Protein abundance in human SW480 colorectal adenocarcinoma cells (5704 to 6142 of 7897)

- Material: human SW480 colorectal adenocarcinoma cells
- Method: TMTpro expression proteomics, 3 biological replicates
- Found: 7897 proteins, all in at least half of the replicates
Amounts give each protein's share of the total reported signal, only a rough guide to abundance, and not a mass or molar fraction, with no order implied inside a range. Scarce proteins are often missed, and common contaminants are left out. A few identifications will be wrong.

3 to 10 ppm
ATP-binding cassette sub-family B member 5 (ABCB5); Protein ABHD13 (ABHD13); Tyrosine-protein kinase ABL1 (ABL1); Acyl-CoA dehydrogenase family member 10 (ACAD10); Short-chain specific acyl-CoA dehydrogenase, mitochondrial (ACADS); Adipogenesis regulatory factor (ADIRF); Adenylosuccinate synthetase isozyme 1 (ADSS1); AFG1-like ATPase (AFG1L); 1-acyl-sn-glycerol-3-phosphate acyltransferase beta (AGPAT2).
Type-1 angiotensin II receptor-associated protein (AGTRAP); A-kinase anchor protein 11 (AKAP11); Delta-aminolevulinic acid dehydratase (ALAD); UDP-N-acetylglucosamine transferase subunit ALG14 (ALG14); Angiomotin-like protein 2 (AMOTL2); AMP deaminase 3 (AMPD3); Ankyrin repeat domain-containing protein 16 (ANKRD16); AP-4 complex subunit epsilon-1 (AP4E1); AP-4 complex subunit mu-1 (AP4M1).
Adenomatous polyposis coli protein (APC); DNA dC->dU-editing enzyme APOBEC-3B (APOBEC3B); DNA dC->dU-editing enzyme APOBEC-3G (APOBEC3G); DCC-interacting protein 13-beta (APPL2); Rho GTPase-activating protein 21 (ARHGAP21); Rho GTPase-activating protein 8 (ARHGAP8); ADP-ribosylation factor-like protein 13B (ARL13B); ADP-ribosylation factor-like protein 15 (ARL15); ADP-ribosylation factor-like protein 6 (ARL6).
ADP-ribosylation factor-like protein 6-interacting protein 6 (ARL6IP6); Arylsulfatase B (ARSB); Protein ARV1 (ARV1); Cyclic AMP-dependent transcription factor ATF-2 (ATF2); Atrophin-1 (ATN1); Sodium/potassium-transporting ATPase subunit alpha-3 (ATP1A3); ATR-interacting protein (ATRIP); 5-azacytidine-induced protein 2 (AZI2); UDP-GalNAc:beta-1,3-N-acetylgalactosaminyltransferase 2 (B3GALNT2).
Beta-1,4-galactosyltransferase 7 (B4GALT7); Beta-1,4-glucuronyltransferase 1 (B4GAT1); Beta-secretase 2 (BACE2); Breast cancer anti-estrogen resistance protein 3 (BCAR3); B-cell CLL/lymphoma 7 protein family member C (BCL7C); Biogenesis of lysosome-related organelles complex 1 subunit 4 (BLOC1S4); Bridge-like lipid transfer protein family member 3B (BLTP3B); Bone morphogenetic protein receptor type-1A (BMPR1A); Biorientation of chromosomes in cell division protein 1 (BOD1).
Breast cancer metastasis-suppressor 1-like protein (BRMS1L); Peregrin (BRPF1); Biotinidase (BTD); F-box/WD repeat-containing protein 1A (BTRC); Nuclear nucleic acid-binding protein C1D (C1D); UPF0669 protein C6orf120 (C6orf120); Uncharacterized protein C8orf76 (C8orf76); Caspase activity and apoptosis inhibitor 1 (CAAP1); Calcium/calmodulin-dependent protein kinase kinase 2 (CAMKK2).
Adenylyl cyclase-associated protein 2 (CAP2); Caspase recruitment domain-containing protein 9 (CARD9); Cytosolic arginine sensor for mTORC1 subunit 2 (CASTOR2); Caveolae-associated protein 2 (CAVIN2); Caveolae-associated protein 3 (CAVIN3); Protein CBFA2T2 (CBFA2T2); Coiled-coil domain-containing protein 174 (CCDC174); Coiled-coil domain-containing protein 82 (CCDC82); Coiled-coil domain-containing protein 85B (CCDC85B).
T-cell surface glycoprotein CD4 (CD4); CD99 antigen (CD99); Codanin-1 (CDAN1); Ubiquitin-conjugating enzyme E2 R1 (CDC34); CDP-diacylglycerol--inositol 3-phosphatidyltransferase (CDIPT); Cyclin-dependent kinase 2-associated protein 2 (CDK2AP2); Cyclin-dependent kinase 4 inhibitor C (CDKN2C); Cyclin-dependent kinase inhibitor 3 (CDKN3); CCAAT/enhancer-binding protein beta (CEBPB).
Centromere protein I (CENPI); Centromere protein K (CENPK); Centrosomal protein of 135 kDa (CEP135); Ceramide synthase 6 (CERS6); Small ribosomal subunit protein mS37 (CHCHD1); Coiled-coil-helix-coiled-coil-helix domain-containing protein 10, mitochondrial (CHCHD10); Beta-chimaerin (CHN2); Cytosolic iron-sulfur assembly component 3 (CIAO3); Protein capicua homolog (CIC).
Cyclin-dependent kinase 2-interacting protein (CINP); Creatine kinase S-type, mitochondrial (CKMT2); Claudin-7 (CLDN7); Protein CLEC16A (CLEC16A); Chloride intracellular channel protein 3 (CLIC3); CCR4-NOT transcription complex subunit 6-like (CNOT6L); Cordon-bleu protein-like 1 (COBLL1); Coordinator of PRMT5 and differentiation stimulator (COPRS); Cytochrome c oxidase assembly protein COX16 homolog, mitochondrial (COX16).
Cytoplasmic polyadenylation element-binding protein 4 (CPEB4); Protein disulfide isomerase CRELD1 (CRELD1); D-ribitol-5-phosphate cytidylyltransferase (CRPPA); Di-N-acetylchitobiase (CTBS); CTD nuclear envelope phosphatase 1 (CTDNEP1); CXXC-type zinc finger protein 5 (CXXC5); Cytoplasmic FMR1-interacting protein 2 (CYFIP2); Cysteine and histidine-rich protein 1 (CYHR1); Dolichyl-diphosphooligosaccharide--protein glycosyltransferase subunit DAD1 (DAD1).
DDB1- and CUL4-associated factor 10 (DCAF10); DDB1- and CUL4-associated factor 16 (DCAF16); DDB1- and CUL4-associated factor 5 (DCAF5); DCN1-like protein 3 (DCUN1D3); Probable ATP-dependent RNA helicase DDX59 (DDX59); Decreased expression in renal and prostate cancer protein (DERPC); Diacylglycerol kinase epsilon (DGKE); Disks large homolog 5 (DLG5); ATP synthase subunit s, mitochondrial (DMAC2L).
Protein kintoun (DNAAF2); DnaJ homolog subfamily B member 14 (DNAJB14); DnaJ homolog subfamily B member 2 (DNAJB2); Auxilin (DNAJC6); Docking protein 1 (DOK1); Protein DPCD (DPCD); 2-(3-amino-3-carboxypropyl)histidine synthase subunit 1 (DPH1); Protein C-mannosyl-transferase DPY19L1 (DPY19L1); Protein dpy-30 homolog (DPY30).
Decapping and exoribonuclease protein (DXO); Receptor-binding cancer antigen expressed on SiSo cells (EBAG9); 3-beta-hydroxysteroid-Delta(8),Delta(7)-isomerase (EBP); EEF1A lysine methyltransferase 4 (EEF1AKMT4); EF-hand calcium-binding domain-containing protein 14 (EFCAB14); Eukaryotic translation initiation factor 2-alpha kinase 1 (EIF2AK1); Elongator complex protein 5 (ELP5); EGF domain-specific O-linked N-acetylglucosamine transferase (EOGT); DNA excision repair protein ERCC-6 (ERCC6).
Glutamate-rich protein 1 (ERICH1); ETS translocation variant 3 (ETV3); Exocyst complex component 6B (EXOC6B); Nuclease EXOG, mitochondrial (EXOG); Exostosin-like 3 (EXTL3); 40-kDa huntingtin-associated protein (F8A1); Fanconi anemia core complex-associated protein 100 (FAAP100); Fatty acid desaturase 3 (FADS3); Protein FAM185A (FAM185A).
Protein FAM32A (FAM32A); FAST kinase domain-containing protein 1, mitochondrial (FASTKD1); F-box/WD repeat-containing protein 2 (FBXW2); IgG receptor FcRn large subunit p51 (FCGRT); Fibroblast growth factor 19 (FGF19); FGGY carbohydrate kinase domain-containing protein (FGGY); Fidgetin-like protein 1 (FIGNL1); Forkhead box protein O3 (FOXO3); Fucose-1-phosphate guanylyltransferase (FPGT).
Fibronectin type III and SPRY domain-containing protein 1 (FSD1); Galanin peptides (GAL); Polypeptide N-acetylgalactosaminyltransferase 1 (GALNT1); Guanidinoacetate N-methyltransferase (GAMT); Glutamine--fructose-6-phosphate aminotransferase [isomerizing] 2 (GFPT2); Glucose-induced degradation protein 4 homolog (GID4); GEM-interacting protein (GMIP); Guanine nucleotide-binding protein G(o) subunit alpha (GNAO1); Guanine nucleotide-binding protein G(I)/G(S)/G(O) subunit gamma-12 (GNG12).
Golgin subfamily A member 1 (GOLGA1); Vasculin (GPBP1); GPN-loop GTPase 3 (GPN3); Protein GPR108 (GPR108); Integral membrane protein GPR180 (GPR180); G-protein coupled receptor-associated sorting protein 2 (GPRASP2); Growth factor receptor-bound protein 7 (GRB7); HAUS augmin-like complex subunit 4 (HAUS4); Histone deacetylase 8 (HDAC8).
HEAT repeat-containing protein 6 (HEATR6); Holliday junction recognition protein (HJURP); HLA class I histocompatibility antigen, alpha chain E (HLA-E); Hepatocyte nuclear factor 1-alpha (HNF1A); Protein Hook homolog 2 (HOOK2); BLOC-2 complex member HPS3 (HPS3); Inhibitor of Bruton tyrosine kinase (IBTK); Little elongation complex subunit 1 (ICE1); Interferon-induced transmembrane protein 3 (IFITM3).
Insulin-like growth factor 1 receptor (IGF1R); Insulin-like growth factor 2 (IGF2); Insulin-like growth factor-binding protein 2 (IGFBP2); Insulin-like growth factor-binding protein 4 (IGFBP4); Inhibitor of nuclear factor kappa-B kinase subunit beta (IKBKB); SOSS complex subunit C (INIP); INO80 complex subunit C (INO80C); Ras GTPase-activating-like protein IQGAP3 (IQGAP3); Interleukin-1 receptor-associated kinase 4 (IRAK4).
Insulin gene enhancer protein ISL-2 (ISL2); Integral membrane protein 2B (ITM2B); Transcription factor JunD (JUND); KN motif and ankyrin repeat domain-containing protein 2 (KANK2); Kelch repeat and BTB domain-containing protein 6 (KBTBD6); BTB/POZ domain-containing protein KCTD1 (KCTD1); Uncharacterized protein KIAA2013 (KIAA2013); Krueppel-like factor 16 (KLF16); Kallikrein-6 (KLK6).
Leukocyte receptor cluster member 1 (LENG1); Phosphatidate phosphatase LPIN2 (LPIN2); Low-density lipoprotein receptor-related protein 8 (LRP8); Protein MANBAL (MANBAL); Glycoprotein endo-alpha-1,2-mannosidase (MANEA); MAP/microtubule affinity-regulating kinase 4 (MARK4); Myelin basic protein (MBP); Protein MCM10 homolog (MCM10); Microspherule protein 1 (MCRS1).
NADP-dependent malic enzyme, mitochondrial (ME3); Major facilitator superfamily domain-containing protein 6 (MFSD6); Uroporphyrinogen-III synthase (Mgu); Ubiquitin carboxyl-terminal hydrolase MINDY-3 (MINDY3); Misshapen-like kinase 1 (MINK1); MIT domain-containing protein 1 (MITD1); Protein AF-17 (MLLT6); MORC family CW-type zinc finger protein 4 (MORC4); Large ribosomal subunit protein uL18m (MRPL18).
NADH-ubiquinone oxidoreductase chain 5 (MT-ND5); Metallothionein-1X (MT1X); Transcription termination factor 4, mitochondrial (MTERF4); Mitochondrial fission regulator 1 (MTFR1); Methenyltetrahydrofolate synthase domain-containing protein (MTHFSD); Myotubularin-related protein 10 (MTMR10); Myocardin (MYOCD); Mitotic-spindle organizing protein 2B (MZT2B); Beta-soluble NSF attachment protein (NAPB).
Neural cell adhesion molecule 1 (NCAM1); Protein NCBP2AS2 (NCBP2AS2); Cytoplasmic protein NCK2 (NCK2); Nuclear distribution protein nudE-like 1 (NDEL1); Neogenin (NEO1); Nucleolus and neural progenitor protein (NEPRO); Nuclear factor of activated T-cells, cytoplasmic 3 (NFATC3); Nuclear factor 1 C-type (NFIC); Nuclear transcription factor Y subunit alpha (NFYA).
NK-tumor recognition protein (NKTR); Nucleoside diphosphate kinase 6 (NME6); N-myc-interactor (NMI); BOS complex subunit NOMO1 (NOMO1); BOS complex subunit NOMO3 (NOMO3); Protein NPAT (NPAT); Nuclear receptor subfamily 2 group F member 6 (NR2F6); Nuclear exosome regulator NRDE2 (NRDE2); NMDA receptor synaptonuclear signaling and neuronal migration factor (NSMF).
Putative methyltransferase NSUN5C (NSUN5P2); Protein N-terminal glutamine amidohydrolase (NTAQ1); NAD-capped RNA hydrolase NUDT12 (NUDT12); Nucleoporin NUP42 (NUP42); Oxidoreductase NAD-binding domain-containing protein 1 (OXNAD1); PABIR family member 2 (PABIR2); Proton-activated chloride channel (PACC1); PAN2-PAN3 deadenylation complex catalytic subunit PAN2 (PAN2); Pantothenate kinase 3 (PANK3).
Presenilin-associated rhomboid-like protein, mitochondrial (PARL); Pre-B-cell leukemia transcription factor 2 (PBX2); [Pyruvate dehydrogenase (acetyl-transferring)] kinase isozyme 1, mitochondrial (PDK1); [Pyruvate dehydrogenase (acetyl-transferring)] kinase isozyme 2, mitochondrial (PDK2); PDZ domain-containing protein 11 (PDZD11); Phosphatase and actin regulator 2 (PHACTR2); Polyhomeotic-like protein 3 (PHC3); PHD finger protein 20-like protein 1 (PHF20L1); PHD finger protein 23 (PHF23).
Phytanoyl-CoA dioxygenase, peroxisomal (PHYH); 5-phosphohydroxy-L-lysine phospho-lyase (PHYKPL); PRKCA-binding protein (PICK1); Piezo-type mechanosensitive ion channel component 1 (PIEZO1); GPI ethanolamine phosphate transferase 3, catalytic subunit (PIGO); Phosphatidylinositol 4-phosphate 3-kinase C2 domain-containing subunit beta (PIK3C2B); Type 1 phosphatidylinositol 4,5-bisphosphate 4-phosphatase (PIP4P1); 1-phosphatidylinositol 4,5-bisphosphate phosphodiesterase gamma-2 (PLCG2); Pleckstrin homology domain-containing family O member 2 (PLEKHO2).
Procollagen-lysine,2-oxoglutarate 5-dioxygenase 2 (PLOD2); Proteolipid protein 2 (PLP2); Polyisoprenoid diphosphate/phosphate phosphohydrolase PLPP6 (PLPP6); POC1 centriolar protein homolog A (POC1A); DNA-directed RNA polymerase II subunit RPB11-a (POLR2J); POTE ankyrin domain family member I (POTEI); Phosphopantothenoylcysteine decarboxylase (PPCDC); Pancreatic progenitor cell differentiation and proliferation factor (PPDPF); Protein phosphatase 1L (PPM1L).
Protein phosphatase 1 regulatory subunit 35 (PPP1R35); Serine/threonine-protein phosphatase 2B catalytic subunit gamma isoform (PPP3CC); PR domain zinc finger protein 2 (PRDM2); Proline and serine-rich protein 2 (PROSER2); Protein PRR14L (PRR14L); Proline-rich protein 36 (PRR36); Proteasome assembly chaperone 4 (PSMG4); Peptidyl-tRNA hydrolase (PTRH1); 6-pyruvoyl tetrahydrobiopterin synthase (PTS).
Peroxisomal membrane protein 2 (PXMP2); R3H and coiled-coil domain-containing protein 1 (R3HCC1); R3H domain-containing protein 1 (R3HDM1); Ras-related protein Rab-27A (RAB27A); Ras-related protein Rab-33B (RAB33B); Ras-related protein Rab-6C (RAB6C); Rab GTPase-activating protein 1-like (RABGAP1L); RAF proto-oncogene serine/threonine-protein kinase (RAF1); RNA guanine-N7 methyltransferase activating subunit (RAMAC).
RasGAP-activating-like protein 1 (RASAL1); RB-associated KRAB zinc finger protein (RBAK); Putative ribosome-binding factor A, mitochondrial (RBFA); RNA binding protein fox-1 homolog 1 (RBFOX1); RNA-binding protein 20 (RBM20); RNA-binding protein 38 (RBM38); RING finger and CHY zinc finger domain-containing protein 1 (RCHY1); Receptor expression-enhancing protein 2 (REEP2); Transcription factor RFX3 (RFX3).
Regulator of G-protein signaling 19 (RGS19); Rho-related GTP-binding protein RhoD (RHOD); RING finger protein 141 (RNF141); E3 ubiquitin-protein ligase RNF169 (RNF169); E3 ubiquitin-protein ligase RNF31 (RNF31); RING-box protein 2 (RNF7); RNA-binding region-containing protein 3 (RNPC3); Roundabout homolog 2 (ROBO2); Ribonuclease P protein subunit p25-like protein (RPP25L).
Reticulon-1 (RTN1); Protein S100-A14 (S100A14); Protein S100-A9 (S100A9); Thialysine N-epsilon-acetyltransferase (SAT2); SCAN domain-containing protein 1 (SCAND1); Stearoyl-CoA desaturase (SCD); Epidermal retinol dehydrogenase 2 (SDR16C5); Epimerase family protein SDR39U1 (SDR39U1); SEC14-like protein 2 (SEC14L2).
Ethanolaminephosphotransferase 1 (SELENOI); Protein adenylyltransferase SelO, mitochondrial (SELENOO); Thioredoxin reductase-like selenoprotein T (SELENOT); Sentrin-specific protease 6 (SENP6); Sentrin-specific protease 8 (SENP8); Selenide, water dikinase 2 (SEPHS2); Serine incorporator 3 (SERINC3); Vesicle transport protein SFT2C (SFT2D3); SAGA-associated factor 29 (SGF29).
Sphingosine-1-phosphate phosphatase 1 (SGPP1); Suppressor of IKBKE 1 (SIKE1); SUMO-interacting motif-containing protein 1 (SIMC1); Tyrosine-protein phosphatase non-receptor type substrate 1 (SIRPA); NAD-dependent protein deacetylase sirtuin-3, mitochondrial (SIRT3); Apoptosis regulatory protein Siva (SIVA1); Ski oncogene (SKI); Urea transporter 1 (SLC14A1); Solute carrier family 15 member 4 (SLC15A4).
Long-chain fatty acid transport protein 3 (SLC27A3); Acetyl-coenzyme A transporter 1 (SLC33A1); Solute carrier family 35 member E1 (SLC35E1); Solute carrier family 35 member E3 (SLC35E3); Solute carrier family 35 member G2 (SLC35G2); Sodium- and chloride-dependent taurine transporter (SLC6A6); Sodium- and chloride-dependent creatine transporter 1 (SLC6A8); SMC5-SMC6 complex localization factor protein 1 (SLF1); Acid sphingomyelinase-like phosphodiesterase 3b (SMPDL3B).
E3 ubiquitin-protein ligase SMURF2 (SMURF2); snRNA-activating protein complex subunit 4 (SNAPC4); Sorting nexin-4 (SNX4); Transcription factor SOX-11 (SOX11); Transcription factor SOX-13 (SOX13); Spatacsin (SPG11); Spectrin beta chain, erythrocytic (SPTB); Signal transducer and activator of transcription 6 (STAT6); Stanniocalcin-2 (STC2).
STEAP1 protein (STEAP1); Serine/threonine-protein kinase 25 (STK25); Serine/threonine-protein kinase 32C (STK32C); Serine/threonine-protein kinase 35 (STK35); Syntaxin-binding protein 5 (STXBP5); Syntaxin-binding protein 6 (STXBP6); Small vasohibin-binding protein (SVBP); Synaptojanin-1 (SYNJ1); Transcriptional adapter 1 (TADA1).
Transcription initiation factor TFIID subunit 1 (TAF1); Transcription initiation factor TFIID subunit 4 (TAF4); Transcription initiation factor TFIID subunit 8 (TAF8); Transcription initiation factor TFIID subunit 9B (TAF9B); Deoxyribonuclease TATDN3 (TATDN3); TBC1 domain family member 10B (TBC1D10B); TBC1 domain family member 17 (TBC1D17); TBC1 domain family member 20 (TBC1D20); TATA-box-binding protein (TBP).
Transcription factor E2-alpha (TCF3); Transcription factor 7-like 2 (TCF7L2); Trichoplein keratin filament-binding protein (TCHP); V-type proton ATPase 116 kDa subunit a 3 (TCIRG1); Methylcytosine dioxygenase TET2 (TET2); Transcription factor E3 (TFE3); Transforming growth factor beta-1 proprotein (TGFB1); Transforming growth factor beta-1-induced transcript 1 protein (TGFB1I1); Thymidine kinase 2, mitochondrial (TK2).
Transmembrane protein 102 (TMEM102); Complex I assembly factor TMEM126B, mitochondrial (TMEM126B); Transmembrane protein 181 (TMEM181); Transmembrane protein 237 (TMEM237); Transmembrane protein 41B (TMEM41B); Transmembrane protein 45B (TMEM45B); Transmembrane protein 62 (TMEM62); Mechanosensitive cation channel TMEM63B (TMEM63B); Sigma intracellular receptor 2 (TMEM97).
Transmembrane and ubiquitin-like domain-containing protein 2 (TMUB2); Non-receptor tyrosine-protein kinase TNK1 (TNK1); Torsin-3A (TOR3A); Tropomyosin beta chain (TPM2); TNF receptor-associated factor 6 (TRAF6); E3 ubiquitin-protein ligase TRAF7 (TRAF7); Trafficking protein particle complex subunit 12 (TRAPPC12); tRNA (uracil-5-)-methyltransferase homolog B (TRMT2B); tRNA selenocysteine 1-associated protein 1 (TRNAU1AP).
Pseudouridylate synthase TRUB2, mitochondrial (TRUB2); Tetratricopeptide repeat protein 17 (TTC17); Thioredoxin-like protein 4B (TXNL4B); Peroxisomal leader peptide-processing protease (TYSND1); tRNA wybutosine-synthesizing protein 5 (TYW5); Ubiquitin-conjugating enzyme E2 B (UBE2B); Ubiquitin-conjugating enzyme E2 D1 (UBE2D1); Ubiquitin-conjugating enzyme E2 G2 (UBE2G2); E3 ubiquitin-protein ligase E3D (UBE3D).
Ubiquitin-like protein 7 (UBL7); Uridine-cytidine kinase 1 (UCK1); E3 ubiquitin-protein ligase UHRF2 (UHRF2); Protein unc-119 homolog A (UNC119); Vezatin (VEZT); VPS35 endosomal protein-sorting factor-like (VPS35L); Vacuolar protein sorting-associated protein 37B (VPS37B); Vam6/Vps39-like protein (VPS39); Vacuolar protein sorting-associated protein 41 homolog (VPS41).
Vacuolar protein sorting-associated protein 54 (VPS54); WD repeat domain phosphoinositide-interacting protein 1 (WIPI1); Solute carrier family 53 member 1 (XPR1); Protein yippee-like 5 (YPEL5); Zinc finger and BTB domain-containing protein 21 (ZBTB21); Zinc finger and BTB domain-containing protein 40 (ZBTB40); Zinc finger C2HC domain-containing protein 1A (ZC2HC1A); Palmitoyltransferase ZDHHC17 (ZDHHC17); Zinc finger protein 30 homolog (ZFP30).
Zinc finger protein 37 homolog (ZFP37); Zinc finger protein 62 homolog (ZFP62); Zinc finger FYVE domain-containing protein 1 (ZFYVE1); Protrudin (ZFYVE27); Zinc fingers and homeoboxes protein 3 (ZHX3); Zinc finger protein 254 (ZNF254); Zinc finger protein 444 (ZNF444); Zinc finger protein 503 (ZNF503); Zinc finger protein 511 (ZNF511).
Zinc finger protein 574 (ZNF574); Zinc finger protein 608 (ZNF608); Zinc finger protein 618 (ZNF618); Zinc finger protein 691 (ZNF691); Zinc finger protein 768 (ZNF768); NFX1-type zinc finger-containing protein 1 (ZNFX1); Zinc finger SWIM domain-containing protein 8 (ZSWIM8).